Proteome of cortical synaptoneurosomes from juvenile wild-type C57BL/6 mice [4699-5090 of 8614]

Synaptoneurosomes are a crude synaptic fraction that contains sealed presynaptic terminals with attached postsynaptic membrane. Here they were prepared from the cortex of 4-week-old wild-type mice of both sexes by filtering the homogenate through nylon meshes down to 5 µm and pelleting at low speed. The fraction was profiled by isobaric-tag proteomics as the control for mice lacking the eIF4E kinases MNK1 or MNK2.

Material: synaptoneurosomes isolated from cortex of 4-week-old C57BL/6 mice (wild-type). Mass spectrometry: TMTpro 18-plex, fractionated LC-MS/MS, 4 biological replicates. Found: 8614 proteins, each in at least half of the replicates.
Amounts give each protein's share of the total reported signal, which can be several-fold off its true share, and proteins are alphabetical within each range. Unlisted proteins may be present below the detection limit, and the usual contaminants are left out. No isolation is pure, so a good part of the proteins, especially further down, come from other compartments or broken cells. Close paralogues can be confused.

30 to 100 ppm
• Abcb6 – ATP-binding cassette sub-family B member 6
• Abhd17a – Alpha/beta hydrolase domain-containing protein 17A
• Actbl2 – Beta-actin-like protein 2
• Acvr1b – Activin receptor type-1B
• Adcy6 – Adenylate cyclase type 6
• Adpgk – ADP-dependent glucokinase
• Ahdc1 – Transcription factor Gibbin
• Akap8 – A-kinase anchor protein 8
• Aldh16a1 – Aldehyde dehydrogenase family 16 member A1
• Ankrd34b – Ankyrin repeat domain-containing protein 34B
• Ankrd44 – Serine/threonine-protein phosphatase 6 regulatory ankyrin repeat subunit B
• Anp32b – Acidic leucine-rich nuclear phosphoprotein 32 family member B
• Araf – Serine/threonine-protein kinase A-Raf
• Arhgap17 – Rho GTPase-activating protein 17
• Arsa – Arylsulfatase A
• Ash2l – Set1/Ash2 histone methyltransferase complex subunit ASH2
• Asphd2 – Aspartate beta-hydroxylase domain-containing protein 2
• Atg4b – Cysteine protease ATG4B
• Atp11b – Phospholipid-transporting ATPase IF
• Atp11c – Phospholipid-transporting ATPase 11C
• Aup1 – Lipid droplet-regulating VLDL assembly factor AUP1
• Bbs2 – BBSome complex member BBS2
• Bcl11b – B-cell lymphoma/leukemia 11B
• Bmerb1 – bMERB domain-containing protein 1
• Bms1 – BMS1 homolog, ribosome assembly protein (Yeast)
• Bptf – Bromodomain PHD finger transcription factor
• Brap – BRCA1-associated protein
• Bri3bp – BRI3-binding protein
• Brinp3 – BMP/retinoic acid-inducible neural-specific protein 3
• Ca10 – Carbonic anhydrase-related protein 10
• Carmil3 – Capping protein, Arp2/3 and myosin-I linker protein 3
• Caskin2 – Caskin-2
• Ccdc91 – Coiled-coil domain-containing protein 91
• Cck – Cholecystokinin
• Cdh18 – Cadherin 18
• Cep131 – Centrosomal protein of 131 kDa
• Cers2 – Ceramide synthase 2
• Cfap418 – Cilia- and flagella-associated protein 418
• Cnot7 – CCR4-NOT transcription complex subunit 7
• Commd3 – COMM domain-containing protein 3
• Commd6 – COMM domain-containing protein 6
• Cope – Coatomer subunit epsilon
• Coq3 – Ubiquinone biosynthesis O-methyltransferase, mitochondrial
• Coq8b – Atypical kinase COQ8B, mitochondrial
• Crabp1 – Cellular retinoic acid-binding protein 1
• Cstb – Cystatin-B
• Cstf2t – Cleavage stimulation factor subunit 2 tau variant
• Ctsf – Cathepsin F
• Cx3cl1 – Fractalkine
• Cyb5r4 – Cytochrome b5 reductase 4
• Cyp20a1 – Cytochrome P450 20A1
• Dcaf6 – DDB1- and CUL4-associated factor 6
• Dcps – m7GpppX diphosphatase
• Ddx18 – ATP-dependent RNA helicase DDX18
• Decr2 – Peroxisomal 2,4-dienoyl-CoA reductase [(3E)-enoyl-CoA-producing]
• Dipk1b – Divergent protein kinase domain 1B
• Dnajc8 – DnaJ homolog subfamily C member 8
• Dnlz – DNL-type zinc finger protein
• Efnb3 – Ephrin-B3
• Eif1 – Eukaryotic translation initiation factor 1
• Elapor2 – Endosome/lysosome-associated apoptosis and autophagy regulator family member 2
• Elp5 – Elongator complex protein 5
• Ephb1 – Ephrin type-B receptor 1
• Erg28 – Ergosterol biosynthetic protein 28 homolog
• F8a1 – 40-kDa huntingtin-associated protein
• Fam169a – Soluble lamin-associated protein of 75 kDa
• Fam234a – Protein FAM234A
• Fam98a – Protein FAM98A
• Fbxo21 – F-box only protein 21
• Fdx2 – Ferredoxin-2, mitochondrial
• Fgd1 – FYVE, RhoGEF and PH domain-containing protein 1
• Fgfr1 – Fibroblast growth factor receptor 1
• Fkbp9 – Peptidyl-prolyl cis-trans isomerase FKBP9
• Gab2 – GRB2-associated-binding protein 2
• Galnt1 – Polypeptide N-acetylgalactosaminyltransferase 1
• Galnt16 – Polypeptide N-acetylgalactosaminyltransferase 16
• Galnt17 – Polypeptide N-acetylgalactosaminyltransferase 17
• Gatad2b – Transcriptional repressor p66-beta
• Gba1 – Lysosomal acid glucosylceramidase
• Gdap2 – Ganglioside-induced differentiation-associated protein 2
• Glcci1 – Glucocorticoid-induced transcript 1 protein
• Gna12 – Guanine nucleotide-binding protein subunit alpha-12
• Gna14 – Guanine nucleotide-binding protein subunit alpha-14
• Gne – Bifunctional UDP-N-acetylglucosamine 2-epimerase/N-acetylmannosamine kinase
• Gosr1 – Golgi SNAP receptor complex member 1
• Gosr2 – Golgi SNAP receptor complex member 2
• Hint3 – Adenosine 5'-monophosphoramidase HINT3
• Hsd17b7 – 3-keto-steroid reductase/17-beta-hydroxysteroid dehydrogenase 7
• Idi1 – Isopentenyl-diphosphate Delta-isomerase 1
• Ift25 – Intraflagellar transport protein 25 homolog
• Inpp5k – Inositol polyphosphate 5-phosphatase K
• Irf2bp1 – Interferon regulatory factor 2-binding protein 1
• Irgm1 – Immunity-related GTPase family M protein 1
• Itfg2 – KICSTOR complex protein ITFG2
• Itga7 – Integrin alpha-7
• Itgb2 – Integrin beta-2
• Jak2 – Tyrosine-protein kinase JAK2
• Kctd3 – BTB/POZ domain-containing protein KCTD3
• Keap1 – Kelch-like ECH-associated protein 1
• Kng1 – Kininogen-1
• Lamtor5 – Ragulator complex protein LAMTOR5
• Ldlr – Low-density lipoprotein receptor
• Lias – Lipoyl synthase, mitochondrial
• Lingo3 – Leucine-rich repeat and immunoglobulin-like domain-containing nogo receptor-interacting protein 3
• Lpin2 – Phosphatidate phosphatase LPIN2
• Lrch1 – Leucine-rich repeat and calponin homology domain-containing protein 1
• Lrp8 – Low-density lipoprotein receptor-related protein 8
• Lsm2 – U6 snRNA-associated Sm-like protein LSm2
• Ly6h – Lymphocyte antigen 6H
• Lyn – Tyrosine-protein kinase Lyn
• Maco1 – Macoilin
• Mboat2 – Membrane-bound glycerophospholipid O-acyltransferase 2
• Mboat7 – Membrane-bound acylglycerophosphatidylinositol O-acyltransferase MBOAT7
• Mettl17 – Ribosome assembly protein METTL17, mitochondrial
• Mettl26 – Methyltransferase-like 26
• Micos10 – MICOS complex subunit Mic10
• Mindy1 – Ubiquitin carboxyl-terminal hydrolase MINDY-1
• Mkrn2 – E3 ubiquitin-protein ligase makorin-2
• Mrpl16 – Large ribosomal subunit protein uL16m
• Mrpl40 – Large ribosomal subunit protein mL40
• Mrtfa – Myocardin-related transcription factor A
• Mt1 – Metallothionein-1
• Mterf2 – Transcription termination factor 2, mitochondrial
• Mug1 – Murinoglobulin-1
• Mul1 – Mitochondrial ubiquitin ligase activator of NFKB 1
• Mvd – Diphosphomevalonate decarboxylase
• Nacc1 – Nucleus accumbens-associated protein 1
• Nanp – N-acylneuraminate-9-phosphatase
• Nasp – Nuclear autoantigenic sperm protein
• Ncbp2as2 – Ncbp2 antisense 2 (head to head)
• Ncbp3 – Nuclear cap-binding protein subunit 3
• Ncor2 – Nuclear receptor corepressor 2
• Ndc1 – Nucleoporin NDC1
• Nek7 – Serine/threonine-protein kinase Nek7
• Nlk – Serine/threonine-protein kinase NLK
• Nol3 – Nucleolar protein 3
• Npdc1 – Neural proliferation differentiation and control protein 1
• Nphp1 – Nephrocystin-1
• Nr3c1 – Glucocorticoid receptor
• Nucb2 – Nucleobindin-2
• Nudcd2 – NudC domain-containing protein 2
• Nudt21 – Cleavage and polyadenylation specificity factor subunit 5
• Nudt3 – Diphosphoinositol polyphosphate phosphohydrolase 1
• Nup35 – Nucleoporin NUP35
• Ogfod1 – Prolyl 3-hydroxylase OGFOD1
• Optn – Optineurin
• Ostf1 – Osteoclast-stimulating factor 1
• Otud4 – OTU domain-containing protein 4
• Otud6b – Deubiquitinase OTUD6B
• P2ry12 – P2Y purinoceptor 12
• Pak6 – Serine/threonine-protein kinase PAK 6
• Patl1 – Protein PAT1 homolog 1
• Pcid2 – PCI domain-containing protein 2
• Pcyt1a – Choline-phosphate cytidylyltransferase A
• Pde6d – Retinal rod rhodopsin-sensitive cGMP 3',5'-cyclic phosphodiesterase subunit delta
• Pds5a – Sister chromatid cohesion protein PDS5 homolog A
• Pdzd11 – PDZ domain-containing protein 11
• Pianp – PILR alpha-associated neural protein
• Plekhb1 – Pleckstrin homology domain-containing family B member 1
• Plxnb3 – Plexin-B3
• Pnkp – Bifunctional polynucleotide phosphatase/kinase
• Podxl2 – Podocalyxin-like protein 2
• Pofut2 – GDP-fucose protein O-fucosyltransferase 2
• Pon3 – Serum paraoxonase/lactonase 3
• Ppfibp1 – Liprin-beta-1
• Ppp1r11 – E3 ubiquitin-protein ligase PPP1R11
• Prkci – Protein kinase C iota type
• Prpf31 – U4/U6 small nuclear ribonucleoprotein Prp31
• Psen1 – Presenilin-1
• Psme2 – Proteasome activator complex subunit 2
• Psme3 – Proteasome activator complex subunit 3
• Ptpn12 – Tyrosine-protein phosphatase non-receptor type 12
• Pxk – PX domain-containing protein kinase-like protein
• QNG1 – Queuosine 5'-phosphate N-glycosylase/hydrolase
• Rab26 – Ras-related protein Rab-26
• Rab34 – Ras-related protein Rab-34
• Ralb – Ras-related protein Ral-B
• Rbbp7 – Histone-binding protein RBBP7
• Rbm8a – RNA-binding protein 8A
• Rdh11 – Retinol dehydrogenase 11
• Rgs17 – Regulator of G-protein signaling 17
• Rint1 – RAD50-interacting protein 1
• Rpf2 – Ribosome production factor 2 homolog
• Rpgr – X-linked retinitis pigmentosa GTPase regulator
• Rpl22 – Large ribosomal subunit protein eL22
• Rundc3b – RUN domain-containing protein 3B
• S100a4 – Protein S100-A4
• S100a6 – Protein S100-A6
• Scaf1 – Splicing factor, arginine/serine-rich 19
• Sdf4 – 45 kDa calcium-binding protein
• Sec14l1 – SEC14-like protein 1
• Sh2d3c – SH2 domain-containing protein 3C
• Shd – SH2 domain-containing adapter protein D
• Slc33a1 – Acetyl-coenzyme A transporter 1
• Smpdl3b – Acid sphingomyelinase-like phosphodiesterase 3b
• Spats2 – Spermatogenesis-associated serine-rich protein 2
• Srp14 – Signal recognition particle 14 kDa protein
• Srpk1 – SRSF protein kinase 1
• Stard10 – START domain-containing protein 10
• Stk38 – Serine/threonine-protein kinase 38
• Svip – Small VCP/p97-interacting protein
• Szt2 – KICSTOR complex protein SZT2
• Taok3 – Serine/threonine-protein kinase TAO3
• Tcf25 – Ribosome quality control complex subunit TCF25
• Tdrd3 – Tudor domain-containing protein 3
• Tdrd7 – Tudor domain-containing protein 7
• Tex10 – Testis-expressed protein 10
• Tfb1m – Dimethyladenosine transferase 1, mitochondrial
• Tfip11 – Tuftelin-interacting protein 11
• Thoc5 – THO complex subunit 5 homolog
• Thumpd3 – tRNA (guanine(6)-N(2))-methyltransferase THUMP3
• Timm10b – Mitochondrial import inner membrane translocase subunit Tim10 B
• Timp2 – Metalloproteinase inhibitor 2
• Tmcc3 – Transmembrane and coiled-coil domain protein 3
• Tmed7 – Transmembrane emp24 domain-containing protein 7
• Tmem151b – Transmembrane protein 151B
• Tmsb15l – Thymosin beta 15b like
• Tmt1a – Methyltransferase like 7A1
• Tnk2 – Activated CDC42 kinase 1
• Tpd52l1 – Tumor protein D53
• Tpm2 – Tropomyosin beta chain
• Trafd1 – TRAF-type zinc finger domain-containing protein 1
• Trhr – Thyrotropin-releasing hormone receptor
• Tspan2 – Tetraspanin-2
• Ttc27 – Tetratricopeptide repeat protein 27
• Ttc38 – Tetratricopeptide repeat protein 38
• Ttll1 – Polyglutamylase complex subunit TTLL1
• Tut7 – Terminal uridylyltransferase 7
• U2af1 – Splicing factor U2AF 35 kDa subunit
• Ubr5 – E3 ubiquitin-protein ligase UBR5
• Urm1 – Ubiquitin-related modifier 1
• Usp43 – Ubiquitin carboxyl-terminal hydrolase 43
• Vav3 – Guanine nucleotide exchange factor VAV3
• Vstm2a – V-set and transmembrane domain-containing protein 2A
• Wdr77 – Methylosome protein WDR77
• Whrn – Whirlin
• Xpo4 – Exportin-4
• Ythdc1 – YTH domain-containing protein 1
• Zdhhc2 – Palmitoyltransferase ZDHHC2
• Zfyve19 – Abscission/NoCut checkpoint regulator
• Zmat2 – Zinc finger matrin-type protein 2
• Znf532 – Zinc finger protein 532

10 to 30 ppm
• Abcc1 – Multidrug resistance-associated protein 1
• Acot8 – Acyl-coenzyme A thioesterase 8
• Adam17 – Disintegrin and metalloproteinase domain-containing protein 17
• Afap1 – Actin filament-associated protein 1
• Alg10b – Dol-P-Glc:Glc(2)Man(9)GlcNAc(2)-PP-Dol alpha-1,2-glucosyltransferase
• Alg11 – GDP-Man:Man(3)GlcNAc(2)-PP-Dol alpha-1,2-mannosyltransferase
• Arhgef40 – Rho guanine nucleotide exchange factor 40
• Arl2 – ADP-ribosylation factor-like protein 2
• Atg101 – Autophagy-related protein 101
• Atp6v0a2 – V-type proton ATPase 116 kDa subunit a 2
• B4galnt1 – Beta-1,4 N-acetylgalactosaminyltransferase 1
• Ca8 – Carbonic anhydrase-related protein
• Cav1 – Caveolin-1
• Cdc37l1 – Hsp90 co-chaperone Cdc37-like 1
• Cdk5r2 – Cyclin-dependent kinase 5 activator 2
• Cds1 – Phosphatidate cytidylyltransferase 1
• Cep41 – Centrosomal protein of 41 kDa
• Ciao3 – Cytosolic iron-sulfur assembly component 3
• Cldnd1 – Claudin domain-containing protein 1
• Clmp – CXADR-like membrane protein
• Cmtm5 – CKLF-like MARVEL transmembrane domain-containing protein 5
• Commd10 – COMM domain-containing protein 10
• Commd7 – COMM domain-containing protein 7
• Cpq – Carboxypeptidase Q
• Crybb1 – Beta-crystallin B1
• Csnk1g2 – Casein kinase I isoform gamma-2
• Ctdp1 – RNA polymerase II subunit A C-terminal domain phosphatase
• Dcun1d2 – DCN1-like protein 2
• Dgat1 – Diacylglycerol O-acyltransferase 1
• Dguok – Deoxyguanosine kinase, mitochondrial
• Dkk3 – Dickkopf-related protein 3
• Dph2 – 2-(3-amino-3-carboxypropyl)histidine synthase subunit 2
• Dpy19l1 – Protein C-mannosyl-transferase DPY19L1
• Dym – Dymeclin
• Eif4e2 – Eukaryotic translation initiation factor 4E type 2
• Elmod2 – ELMO domain-containing protein 2
• Emc4 – ER membrane protein complex subunit 4
• Enpp5 – Ectonucleotide pyrophosphatase/phosphodiesterase family member 5
• Eogt – EGF domain-specific O-linked N-acetylglucosamine transferase
• Farp2 – FERM, ARHGEF and pleckstrin domain-containing protein 2
• Fastkd2 – FAST kinase domain-containing protein 2, mitochondrial
• Fastkd5 – FAST kinase domain-containing protein 5, mitochondrial
• Fbxl15 – F-box/LRR-repeat protein 15
• Fbxo6 – F-box only protein 6
• Fbxo7 – F-box only protein 7
• Fgfr1op2 – FGFR1 oncogene partner 2 homolog
• Gal3st3 – Galactose-3-O-sulfotransferase 3
• Gar1 – H/ACA ribonucleoprotein complex subunit 1
• Gca – Grancalcin
• Gdpd5 – Glycerophosphodiester phosphodiesterase domain-containing protein 5
• Gm20521 – Bcl-2-like protein 2
• Golph3 – Golgi phosphoprotein 3
• Golt1b – Vesicle transport protein GOT1B
• Grcc10 – Protein C10
• Gusb – Beta-glucuronidase
• H1f10 – H1 histone family, member X
• Ifngr1 – Interferon gamma receptor 1
• Ints1 – Integrator complex subunit 1
• Ireb2 – Iron-responsive element-binding protein 2
• Itgam – Integrin alpha-M
• Itpk1 – Inositol-tetrakisphosphate 1-kinase
• Kank3 – KN motif and ankyrin repeat domain-containing protein 3
• Kcnj11 – ATP-sensitive inward rectifier potassium channel 11
• Klhl9 – Kelch-like protein 9
• Lrig1 – Leucine-rich repeats and immunoglobulin-like domains protein 1
• Lrrn1 – Leucine-rich repeat neuronal protein 1
• Magee1 – Melanoma-associated antigen E1
• Mapkap1 – Target of rapamycin complex 2 subunit MAPKAP1
• Mcc – Mutated in colorectal cancers
• Meak7 – MTOR-associated protein MEAK7
• Mocs1 – Molybdenum cofactor biosynthesis protein 1
• Mon1a – Vacuolar fusion protein MON1 homolog A
• Mospd2 – Motile sperm domain-containing protein 2
• Mpped2 – Metallophosphoesterase MPPED2
• Mrpl58 – Large ribosomal subunit protein mL62
• Mt3 – Metallothionein-3
• Mtco1 – Cytochrome c oxidase subunit 1
• Myo5b – Unconventional myosin-Vb
• Npc2 – NPC intracellular cholesterol transporter 2
• Npy – Pro-neuropeptide Y
• Nubpl – Iron-sulfur cluster transfer protein NUBPL
• Nudt12 – NAD-capped RNA hydrolase NUDT12
• Nudt18 – 8-oxo-dGDP phosphatase NUDT18
• Nxn – Nucleoredoxin
• Otud7b – OTU domain-containing protein 7B
• Parg – Poly(ADP-ribose) glycohydrolase
• Pbxip1 – Pre-B-cell leukemia transcription factor-interacting protein 1
• Pcdhb14 – Protocadherin beta-14
• Pcnx1 – Pecanex-like protein 1
• Pes1 – Pescadillo homolog
• Phactr2 – Phosphatase and actin regulator
• Pla2g15 – Lysosomal phospholipase A and acyltransferase
• Polr2l – DNA-directed RNA polymerases I, II, and III subunit RPABC5
• Ppm1g – Protein phosphatase 1G
• Ppp1r16a – Protein phosphatase 1 regulatory subunit 16A
• Ppp1r18 – Phostensin
• Ppp1r3g – Protein phosphatase 1 regulatory subunit 3G
• Ppp4c – Serine/threonine-protein phosphatase 4 catalytic subunit
• Pptc7 – Protein phosphatase PTC7 homolog
• Prorp – Mitochondrial ribonuclease P catalytic subunit
• Prps1 – Ribose-phosphate pyrophosphokinase 1
• Ptcd2 – Pentatricopeptide repeat-containing protein 2, mitochondrial
• Ptp4a3 – Protein tyrosine phosphatase type IVA 3
• Q9D9H8 – Mitochondrial protein C2orf69 homolog
• Rabepk – Rab9 effector protein with kelch motifs
• Rapgef5 – Rap guanine nucleotide exchange factor 5
• Rbbp5 – Retinoblastoma-binding protein 5
• Rbm5 – RNA-binding protein 5
• Rnf20 – E3 ubiquitin-protein ligase BRE1A
• Rps26 – Small ribosomal subunit protein eS26
• Rufy1 – RUN and FYVE domain-containing protein 1
• S100a10 – Protein S100-A10
• Scaf11 – SR-related CTD-associated factor 11
• Selenof – Selenoprotein F
• Serpinb8 – Serpin B8
• Slc14a1 – Urea transporter 1
• Slc6a6 – Sodium- and chloride-dependent taurine transporter
• Smarcb1 – SWI/SNF-related matrix-associated actin-dependent regulator of chromatin subfamily B member 1
• Smg7 – Nonsense-mediated mRNA decay factor SMG7
• Smyd5 – Protein-lysine N-trimethyltransferase SMYD5
• Sos2 – Son of sevenless homolog 2
• Spacdr
• Spats2l – SPATS2-like protein
• Spred2 – Sprouty-related, EVH1 domain-containing protein 2
• Srsf9 – Serine/arginine-rich splicing factor 9
• Stx4 – Syntaxin-4
• Sybu – Syntabulin
• Tamalin – General receptor for phosphoinositides 1-associated scaffold protein
• Tbc1d20 – TBC1 domain family member 20
• Thnsl2 – Threonine synthase-like 2
• Thtpa – Thiamine-triphosphatase
• Timm21 – Mitochondrial import inner membrane translocase subunit Tim21
• Timm29 – Mitochondrial import inner membrane translocase subunit Tim29
• Trak2 – Trafficking protein, kinesin binding 2
• Tspan14 – Tetraspanin-14
• Ttc39b – Tetratricopeptide repeat protein 39B
• Ube2d3 – Ubiquitin-conjugating enzyme E2 D3
• Ulk1 – Serine/threonine-protein kinase ULK1
• Ulk3 – Serine/threonine-protein kinase ULK3
• Usp33 – Ubiquitin carboxyl-terminal hydrolase 33
• Usp34 – Ubiquitin carboxyl-terminal hydrolase 34
• Usp48 – Ubiquitin carboxyl-terminal hydrolase 48
• Utp20 – Small subunit processome component 20 homolog
• Vangl2 – Vang-like protein 2
• Wasf2 – Actin-binding protein WASF2
• Wrnip1 – ATPase WRNIP1
• Yeats4 – YEATS domain-containing protein 4
• Yif1b – Protein YIF1B
• Zkscan16 – Zinc finger with KRAB and SCAN domains 16
• Zmynd11 – Zinc finger MYND domain-containing protein 11